# Proteins co-purifying with RBM5 from wild-type mouse brain using a rabbit polyclonal antibody

RBM5 is an alternative-splicing regulator that binds pre-mRNA. Wild-type mouse half-brains were lysed with a nuclease present, and RBM5 complexes were pulled down with a rabbit polyclonal antibody cross-linked to protein G beads. Beads without antibody were the control. The study ran the same design on R6/2 Huntington's disease model mice.

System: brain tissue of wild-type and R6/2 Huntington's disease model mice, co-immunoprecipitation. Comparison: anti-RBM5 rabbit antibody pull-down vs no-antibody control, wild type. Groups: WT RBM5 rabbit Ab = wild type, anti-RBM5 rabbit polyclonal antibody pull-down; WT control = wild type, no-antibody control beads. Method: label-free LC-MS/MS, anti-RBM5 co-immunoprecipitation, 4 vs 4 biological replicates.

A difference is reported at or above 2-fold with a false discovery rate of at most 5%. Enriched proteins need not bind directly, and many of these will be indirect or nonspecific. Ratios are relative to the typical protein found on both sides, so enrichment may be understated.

Of 499 proteins compared, 229 were enriched.

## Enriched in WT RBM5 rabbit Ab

| symbol | accession | protein name | factor | q |
| --- | --- | --- | --- | --- |
| Mybbp1a | Q7TPV4 | Myb-binding protein 1A | 16x | 0.002 |
| Cpsf2 | O35218 | Cleavage and polyadenylation specificity factor subunit 2 | 13x | 0.0005 |
| Sart1 | Q9Z315 | U4/U6.U5 tri-snRNP-associated protein 1 | 13x | 0.001 |
| Hp1bp3 | Q3TEA8 | Heterochromatin protein 1-binding protein 3 | 13x | 0.0008 |
| Nop56 | Q9D6Z1 | Nucleolar protein 56 | 12x | 0.0002 |
| Ddx46 | Q569Z5 | Probable ATP-dependent RNA helicase DDX46 | 12x | 0.0004 |
| Prpf19 | Q99KP6 | Pre-mRNA-processing factor 19 | 12x | 0.0007 |
| Wdr33 | Q8K4P0 | pre-mRNA 3' end processing protein WDR33 | 11x | 7e-05 |
| Luc7l2 | Q7TNC4 | Putative RNA-binding protein Luc7-like 2 | 10x | 0.0004 |
| Luc7l3 | Q5SUF2 | Luc7-like protein 3 | 10x | 0.008 |
| Map6 | Q7TSJ2 | Microtubule-associated protein 6 | 9.7x | 6e-05 |
| Cacna1a | P97445 | Voltage-dependent P/Q-type calcium channel subunit alpha-1A | 9.7x | 0.001 |
| Cpsf3 | Q9QXK7 | Cleavage and polyadenylation specificity factor subunit 3 | 9.6x | 0.003 |
| Map1b | P14873 | Microtubule-associated protein 1B | 8.9x | 0.003 |
| Prpf38b | Q80SY5 | Pre-mRNA-splicing factor 38B | 8.6x | 0.008 |
| Bclaf1 | Q8K019 | Bcl-2-associated transcription factor 1 | 8.5x | 0.001 |
| Cdk11b | P24788 | Cyclin-dependent kinase 11B | 8.5x | 0.0006 |
| Rbmxl1 | Q91VM5 | RNA binding motif protein, X-linked-like-1 | 8.2x | 7e-05 |
| Matr3 | Q8K310 | Matrin-3 | 8.1x | 7e-05 |
| Rps8 | P62242 | Small ribosomal subunit protein eS8 | 7.7x | 0.0006 |
| Rpl8 | P62918 | Large ribosomal subunit protein uL2 | 7.7x | 0.002 |
| Puf60 | Q3UEB3 | Poly(U)-binding-splicing factor PUF60 | 7.6x | 0.0003 |
| Cpsf1 | Q9EPU4 | Cleavage and polyadenylation specificity factor subunit 1 | 7.5x | 7e-05 |
| Rps6 | P62754 | Small ribosomal subunit protein eS6 | 7.2x | 0.0006 |
| Caprin1 | Q60865 | Caprin-1 | 7.2x | 0.002 |
| Ddx1 | Q91VR5 | ATP-dependent RNA helicase DDX1 | 6.8x | 0.003 |
| Ddx3x/D1Pas1 | Q62167 | ATP-dependent RNA helicase DDX3X | 6.6x | 0.002 |
| Abcf1 | Q6P542 | ATP-binding cassette sub-family F member 1 | 6.4x | 0.02 |
| Rtcb | Q99LF4 | RNA-splicing ligase RtcB homolog | 6.3x | 0.003 |
| Pspc1 | Q8R326 | Paraspeckle component 1 | 6x | 0.0002 |
| Pcbp1 | P60335 | Poly(rC)-binding protein 1 | 5.8x | 0.002 |
| Fxr1 | Q61584 | RNA-binding protein FXR1 | 5.7x | 0.006 |
| Ilf2 | Q9CXY6 | Interleukin enhancer-binding factor 2 | 5.4x | 0.005 |
| U2surp | Q6NV83 | U2 snRNP-associated SURP motif-containing protein | 5.3x | 0.005 |
| Taf15 | Q8BQ46 | TAF15 RNA polymerase II, TATA box binding protein (TBP)-associated factor | 5.2x | 0.01 |
| Rpl26 | P61255 | Large ribosomal subunit protein uL24 | 5.2x | 0.0008 |
| Ddx17 | Q501J6 | Probable ATP-dependent RNA helicase DDX17 | 5x | 0.002 |
| Ank3 | S4R2K9 | Ankyrin 3, epithelial | 5x | 0.001 |
| Srrm1 | Q52KI8 | Serine/arginine repetitive matrix protein 1 | 5x | 0.005 |
| Rpl29 | P47915 | Large ribosomal subunit protein eL29 | 4.9x | 0.006 |
| Mtdh | Q80WJ7 | Protein LYRIC | 4.8x | 0.0007 |
| Zc3h4 | E9Q8K8 | Zinc finger CCCH domain-containing protein 4 | 4.7x | 0.02 |
| Nudt21 | Q9CQF3 | Cleavage and polyadenylation specificity factor subunit 5 | 4.6x | 0.002 |
| Rabl6 | Q5U3K5 | Rab-like protein 6 | 4.6x | 0.006 |
| Top1 | Q04750 | DNA topoisomerase 1 | 4.6x | 0.0006 |
| Lgi3 | Q8K406 | Leucine-rich repeat LGI family member 3 | 4.5x | 0.005 |
| Rpl27 | P61358 | Large ribosomal subunit protein eL27 | 4.5x | 0.007 |
| Nefm | P08553 | Neurofilament medium polypeptide | 4.5x | 0.002 |
| Rpl31 | P62900 | Large ribosomal subunit protein eL31 | 4.4x | 0.003 |
| Zc2hc1a | Q8BJH1 | Zinc finger C2HC domain-containing protein 1A | 4.4x | 0.002 |
| Bud13 | Q8R149 | BUD13 homolog | 4.3x | 0.005 |
| Fip1l1 | Q9D824 | Pre-mRNA 3'-end-processing factor FIP1 | 4.2x | 0.0007 |
| Lsm14a | Q8K2F8 | Protein LSM14 homolog A | 4.2x | 0.007 |
| Rps9 | Q6ZWN5 | Small ribosomal subunit protein uS4 | 4.2x | 0.003 |
| Ppig | A2AR02 | Peptidyl-prolyl cis-trans isomerase G | 4.1x | 0.0002 |
| Rps15 | P62843 | Small ribosomal subunit protein uS19 | 4.1x | 0.003 |
| Syt7 | Q9R0N7 | Synaptotagmin-7 | 4.1x | 0.002 |
| Cacnb4 | Q8R0S4 | Voltage-dependent L-type calcium channel subunit beta-4 | 4x | 0.0002 |
| Rpl10/Rpl10l | Q6ZWV3 | Large ribosomal subunit protein uL16 | 3.9x | 0.002 |
| Eif1ax | Q8BMJ3 | Eukaryotic translation initiation factor 1A, X-chromosomal | 3.9x | 0.03 |
| Erh | P84089 | Enhancer of rudimentary homolog | 3.8x | 0.002 |
| Brsk1 | Q5RJI5 | Serine/threonine-protein kinase BRSK1 | 3.8x | 0.002 |
| Rps24 | P62849 | Small ribosomal subunit protein eS24 | 3.6x | 0.006 |
| Fbl | P35550 | rRNA 2'-O-methyltransferase fibrillarin | 3.6x | 0.002 |
| Habp4 | Q9JKS5 | Intracellular hyaluronan-binding protein 4 | 3.6x | 0.02 |
| Rps7 | P62082 | Small ribosomal subunit protein eS7 | 3.6x | 0.01 |
| H3c2 | P84228 | Histone H3.2 | 3.6x | 0.02 |
| Dclk1 | Q9JLM8 | Serine/threonine-protein kinase DCLK1 | 3.6x | 0.0004 |
| Map1lc3a | Q91VR7 | Microtubule-associated protein 1 light chain 3 alpha | 3.5x | 0.006 |
| Rpl32 | P62911 | Large ribosomal subunit protein eL32 | 3.4x | 0.003 |
| Snrpf | P62307 | Small nuclear ribonucleoprotein F | 3.4x | 0.05 |
| Rps2 | P25444 | Small ribosomal subunit protein uS5 | 3.4x | 0.004 |
| Serbp1 | Q9CY58 | SERPINE1 mRNA-binding protein 1 | 3.3x | 0.007 |
| Ptn | P63089 | Pleiotrophin | 3.3x | 0.01 |
| Atp2a2 | O55143 | Sarcoplasmic/endoplasmic reticulum calcium ATPase 2 | 3.3x | 0.006 |
| G3bp1 | P97855 | Ras GTPase-activating protein-binding protein 1 | 3.2x | 0.02 |
| Rpl23 | P62830 | Large ribosomal subunit protein uL14 | 3.2x | 0.002 |
| U2af2 | P26369 | Splicing factor U2AF 65 kDa subunit | 3.2x | 0.003 |
| Camk2b | P28652 | Calcium/calmodulin-dependent protein kinase type II subunit beta | 3.2x | 0.0005 |
| Ddx5 | Q61656 | Probable ATP-dependent RNA helicase DDX5 | 3.2x | 0.002 |
| G3bp2 | P97379 | Ras GTPase-activating protein-binding protein 2 | 3.2x | 0.003 |
| Rps16 | P14131 | Small ribosomal subunit protein uS9 | 3.1x | 0.01 |
| Mobp | Q9D2P8 | Myelin-associated oligodendrocyte basic protein | 3.1x | 0.005 |
| Thrap3 | Q569Z6 | Thyroid hormone receptor-associated protein 3 | 3.1x | 0.007 |
| RTRAF | Q9CQE8 | RNA transcription, translation and transport factor protein | 3.1x | 0.01 |
| Snrnp70 | Q62376 | U1 small nuclear ribonucleoprotein 70 kDa | 3.1x | 0.0004 |
| Ank2 | Q8C8R3 | Ankyrin-2 | 3x | 0.002 |
| Psip1 | Q99JF8 | PC4 and SFRS1-interacting protein | 3x | 0.002 |
| Ap3s2 | Q8BSZ2 | AP-3 complex subunit sigma-2 | 3x | 0.01 |
| Kif2a | P28740 | Kinesin-like protein KIF2A | 2.9x | 0.008 |
| Snrpb | P27048 | Small nuclear ribonucleoprotein-associated protein B | 2.9x | 0.01 |
| Syncrip | Q7TMK9 | Heterogeneous nuclear ribonucleoprotein Q | 2.9x | 0.04 |
| Srsf11 | Q3UIX4 | Serine and arginine-rich splicing factor 11 | 2.9x | 0.007 |
| H1-2 | P15864 | Histone H1.2 | 2.9x | 0.004 |
| Fbll1 | Q80WS3 | RNA 2'-O-methyltransferase FBLL1 | 2.8x | 0.002 |
| Hnrnpr | Q8VHM5 | Heterogeneous nuclear ribonucleoprotein Q | 2.7x | 0.003 |
| Rpl23a | P62751 | Large ribosomal subunit protein uL23 | 2.7x | 0.002 |
| Rpl17 | Q9CPR4 | Large ribosomal subunit protein uL22 | 2.7x | 0.006 |
| Rps25 | P62852 | Small ribosomal subunit protein eS25 | 2.7x | 0.007 |
| Rps14 | P62264 | Small ribosomal subunit protein uS11 | 2.7x | 0.01 |
| Ppp2r2a | Q6P1F6 | Serine/threonine-protein phosphatase 2A 55 kDa regulatory subunit B alpha isoform | 2.6x | 0.007 |
| Clasp2 | Q8BRT1 | CLIP-associating protein 2 | 2.6x | 0.04 |
| Map1a | Q9QYR6 | Microtubule-associated protein 1A | 2.6x | 0.002 |
| Ap3d1 | O54774 | AP-3 complex subunit delta-1 | 2.6x | 0.004 |
| Srsf3 | P84104 | Serine/arginine-rich splicing factor 3 | 2.4x | 0.002 |
| Cltc | Q68FD5 | Clathrin heavy chain 1 | 2.4x | 0.02 |
| Snrpe | P62305 | Small nuclear ribonucleoprotein E | 2.4x | 0.003 |
| Alyref | O08583 | THO complex subunit 4 | 2.4x | 0.002 |
| Ewsr1 | Q61545 | RNA-binding protein EWS | 2.4x | 0.002 |
| U2af1 | Q9D883 | Splicing factor U2AF 35 kDa subunit | 2.3x | 0.01 |
| Hmgn2 | P09602 | Non-histone chromosomal protein HMG-17 | 2.3x | 0.02 |
| Ppp2ca/Ppp2cb | P63330 | Serine/threonine-protein phosphatase 2A catalytic subunit alpha isoform | 2.3x | 0.04 |
| Snrpd2 | P62317 | Small nuclear ribonucleoprotein Sm D2 | 2.3x | 0.004 |
| Diras2 | Q5PR73 | GTP-binding protein Di-Ras2 | 2.2x | 0.02 |
| Rbm39 | Q8VH51 | RNA-binding protein 39 | 2.2x | 0.008 |
| Mark3 | Q03141 | MAP/microtubule affinity-regulating kinase 3 | 2.2x | 0.03 |
| Snrpd3 | P62320 | Small nuclear ribonucleoprotein Sm D3 | 2.2x | 0.02 |
| Rps3a | P97351 | Small ribosomal subunit protein eS1 | 2.2x | 0.008 |
| Sfpq | Q8VIJ6 | Splicing factor, proline- and glutamine-rich | 2.1x | 0.01 |
| Nono | Q99K48 | Non-POU domain-containing octamer-binding protein | 2.1x | 0.01 |
| H4c1 | P62806 | Histone H4 | 2.1x | 0.003 |
| Calm1 | Q3UKW2 | Calmodulin | 2.1x | 0.05 |
| Snrpc | Q62241 | U1 small nuclear ribonucleoprotein C | 2.1x | 0.005 |
| Hnrnpu | Q8VEK3 | Heterogeneous nuclear ribonucleoprotein U | 2x | 0.008 |

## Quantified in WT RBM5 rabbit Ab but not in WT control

| gene name | accession | protein name | replicates detected |
| --- | --- | --- | --- |
| Eif3a | P23116 | Eukaryotic translation initiation factor 3 subunit A | 4/4 |
| Eif3c | Q8R1B4 | Eukaryotic translation initiation factor 3 subunit C | 4/4 |
| Eif3l | Q8QZY1 | Eukaryotic translation initiation factor 3 subunit L | 4/4 |
| Eif3b | Q8JZQ9 | Eukaryotic translation initiation factor 3 subunit B | 4/4 |
| Eif3d | O70194 | Eukaryotic translation initiation factor 3 subunit D | 4/4 |
| Rbm5 | Q91YE7 | RNA-binding protein 5 | 4/4 |
| Eif3h | Q91WK2 | Eukaryotic translation initiation factor 3 subunit H | 4/4 |
| Eif3i | Q9QZD9 | Eukaryotic translation initiation factor 3 subunit I | 4/4 |
| Eif3f | Q9DCH4 | Eukaryotic translation initiation factor 3 subunit F | 4/4 |
| Eif3e | P60229 | Eukaryotic translation initiation factor 3 subunit E | 4/4 |
| Eif3g | Q9Z1D1 | Eukaryotic translation initiation factor 3 subunit G | 4/4 |
| Rbm6 | S4R1W5 | RNA binding motif protein 6 | 4/4 |
| Rpl7a | P12970 | Large ribosomal subunit protein eL8 | 4/4 |
| Cep170b | Q80U49 | Centrosomal protein of 170 kDa protein B | 4/4 |
| Eif3m | Q99JX4 | Eukaryotic translation initiation factor 3 subunit M | 4/4 |
| Eif3k | Q9DBZ5 | Eukaryotic translation initiation factor 3 subunit K | 4/4 |
| Top3b | Q9Z321 | DNA topoisomerase 3-beta-1 | 4/4 |
| Nat10 | Q8K224 | RNA cytidine acetyltransferase | 4/4 |
| Iqsec1 | Q8R0S2 | IQ motif and SEC7 domain-containing protein 1 | 4/4 |
| Cep170 | Q6A065 | Centrosomal protein of 170 kDa | 4/4 |
| Wdr82 | Q8BFQ4 | WD repeat-containing protein 82 | 4/4 |
| Mlf2 | Q99KX1 | Myeloid leukemia factor 2 | 4/4 |
| C1qb | P14106 | Complement C1q subcomponent subunit B | 4/4 |
| C1qc | Q02105 | Complement C1q subcomponent subunit C | 4/4 |
| Prickle2 | Q80Y24 | Prickle-like protein 2 | 4/4 |
| Ppfia2 | Q8BSS9 | Liprin-alpha-2 | 4/4 |
| Sf3b3 | Q921M3 | Splicing factor 3B subunit 3 | 4/4 |
| Myo18a | Q9JMH9 | Unconventional myosin-XVIIIa | 4/4 |
| Nop58 | Q6DFW4 | Nucleolar protein 58 | 4/4 |
| Snap25 | P60879 | Synaptosomal-associated protein 25 | 4/4 |
| Dync2i1 | Q8C761 | Cytoplasmic dynein 2 intermediate chain 1 | 4/4 |
| Sap30bp | Q02614 | SAP30-binding protein | 4/4 |
| Srp72 | F8VQC1 | Signal recognition particle subunit SRP72 | 4/4 |
| Ccdc177 | Q3UHB8 | Coiled-coil domain-containing protein 177 | 4/4 |
| FAM120A | Q6A0A9 | Constitutive coactivator of PPAR-gamma-like protein 1 | 4/4 |
| Rbmx2 | Q8R0F5 | RNA-binding motif protein, X-linked 2 | 4/4 |
| Eif4b | Q8BGD9 | Eukaryotic translation initiation factor 4B | 4/4 |
| Chtop | Q9CY57 | Chromatin target of PRMT1 protein | 4/4 |
| Rims2 | Q9EQZ7 | Regulating synaptic membrane exocytosis protein 2 | 4/4 |
| Srrm2 | Q8BTI8 | Serine/arginine repetitive matrix protein 2 | 4/4 |
| Tra2b | P62996 | Transformer-2 protein homolog beta | 4/4 |
| Snrnp200 | Q6P4T2 | U5 small nuclear ribonucleoprotein 200 kDa helicase | 4/4 |
| Frg1 | P97376 | Protein FRG1 | 4/4 |
| Myo5a | Q99104 | Unconventional myosin-Va | 4/4 |
| Sptbn4 | E9PX29 | Spectrin beta chain | 4/4 |
| Prkcg | P63318 | Protein kinase C gamma type | 4/4 |
| Gnl3l | Q6PGG6 | Guanine nucleotide-binding protein-like 3-like protein | 4/4 |
| Unc13a | Q4KUS2 | Protein unc-13 homolog A | 4/4 |
| Ddx56 | Q9D0R4 | Probable ATP-dependent RNA helicase DDX56 | 4/4 |
| Rbm14 | Q8C2Q3 | RNA-binding protein 14 | 4/4 |
| Sf3b2 | Q3UJB0 | Splicing factor 3B subunit 2 | 4/4 |
| Rplp0 | P14869 | Large ribosomal subunit protein uL10 | 4/4 |
| Ccnl1 | Q52KE7 | Cyclin-L1 | 4/4 |
| Slc4a3 | P16283 | Anion exchange protein 3 | 4/4 |
| Srsf4 | Q8VE97 | Serine/arginine-rich splicing factor 4 | 4/4 |
| Myl6 | Q60605 | Myosin light polypeptide 6 | 4/4 |
| Pard3 | Q99NH2 | Partitioning defective 3 homolog | 4/4 |
| Gar1 | Q9CY66 | H/ACA ribonucleoprotein complex subunit 1 | 4/4 |
| Mtfr1l | Q9CWE0 | Mitochondrial fission regulator 1-like | 4/4 |
| Pura | P42669 | Transcriptional activator protein Pur-alpha | 4/4 |
| Tjp2 | Q9Z0U1 | Tight junction protein 2 | 4/4 |
| Rsrc2 | A2RTL5 | Arginine/serine-rich coiled-coil protein 2 | 4/4 |
| Rbm15 | Q0VBL3 | RNA-binding protein 15 | 4/4 |
| Rpl36 | P47964 | Large ribosomal subunit protein eL36 | 4/4 |
| Rpl35a | O55142 | Large ribosomal subunit protein eL33 | 4/4 |
| Upf2 | A2AT37 | Regulator of nonsense transcripts 2 | 4/4 |
| Pcdhgc5 | Q91XW9 | Protocadherin gamma-C5 | 4/4 |
| Dido1 | Q8C9B9 | Death-inducer obliterator 1 | 4/4 |
| H1-1 | P43275 | Histone H1.1 | 4/4 |
| Kif5c | P28738 | Kinesin heavy chain isoform 5C | 4/4 |
| Eftud2 | O08810 | 116 kDa U5 small nuclear ribonucleoprotein component | 4/4 |
| Cdk12 | Q14AX6 | Cyclin-dependent kinase 12 | 4/4 |
| Znf512 | Q69Z99 | Zinc finger protein 512 | 4/4 |
| Camk2d | E9Q1T1 | calcium/calmodulin-dependent protein kinase | 4/4 |
| Cactin | Q9CS00 | Splicing factor Cactin | 4/4 |
| Rap2a/Rap2c | Q80ZJ1 | Ras-related protein Rap-2a | 4/4 |
| Eloc | P83940 | Elongin-C | 4/4 |
| C1qa | P98086 | Complement C1q subcomponent subunit A | 4/4 |
| Ddx41 | Q91VN6 | Probable ATP-dependent RNA helicase DDX41 | 4/4 |
| Purb | O35295 | Transcriptional regulator protein Pur-beta | 4/4 |
| Fxr2 | Q9WVR4 | RNA-binding protein FXR2 | 4/4 |
| Mrpl46 | Q9EQI8 | Large ribosomal subunit protein mL46 | 4/4 |
| Prickle1 | Q3U5C7 | Prickle-like protein 1 | 4/4 |
| Rplp2 | P99027 | Large ribosomal subunit protein P2 | 4/4 |
| Prpf4 | Q9DAW6 | U4/U6 small nuclear ribonucleoprotein Prp4 | 4/4 |
| Prpf3 | Q922U1 | U4/U6 small nuclear ribonucleoprotein Prp3 | 4/4 |
| Scaf1 | Q5U4C3 | Splicing factor, arginine/serine-rich 19 | 4/4 |
| Ywhag | P61982 | 14-3-3 protein gamma | 4/4 |
| Sf1 | Q64213 | Splicing factor 1 | 4/4 |
| Dclk2 | Q6PGN3 | Serine/threonine-protein kinase DCLK2 | 4/4 |
| Larp1 | Q6ZQ58 | La-related protein 1 | 4/4 |
| Snu13 | Q9D0T1 | NHP2-like protein 1 | 4/4 |
| Srsf5 | O35326 | Serine/arginine-rich splicing factor 5 | 4/4 |
| Leng8 | Q8CBY3 | Leukocyte receptor cluster member 8 homolog | 4/4 |
| Phf6 | Q9D4J7 | PHD finger protein 6 | 4/4 |
| Luc7l | Q9CYI4 | Putative RNA-binding protein Luc7-like 1 | 4/4 |
| Elob | P62869 | Elongin-B | 4/4 |
| Luzp1 | Q8R4U7 | Leucine zipper protein 1 | 4/4 |
| Arl6ip4 | Q9JM93 | ADP-ribosylation factor-like protein 6-interacting protein 4 | 4/4 |
| Gfap | P03995 | Glial fibrillary acidic protein | 4/4 |
| Erc2 | Q6PH08 | ERC protein 2 | 4/4 |
| Prrc2c | Q3TLH4 | Protein PRRC2C | 4/4 |
| Rrbp1 | Q99PL5 | Ribosome-binding protein 1 | 4/4 |
| Slc25a31 | Q3V132 | ADP/ATP translocase 4 | 4/4 |
| Pds5b | Q4VA53 | Sister chromatid cohesion protein PDS5 homolog B | 4/4 |

Splicing factors (Sart1, Prpf19, Ddx46, Luc7l2, Luc7l3, Puf60) and the cleavage and polyadenylation machinery (Cpsf1, Cpsf2, Cpsf3, Wdr33) are strongly enriched. Many eIF3 subunits and ribosomal proteins also co-purify. The RBM5 paralogue Rbm6 was detected only in the antibody pull-downs. A polyclonal antibody may cross-react with it, so some of these partners could come from RBM6.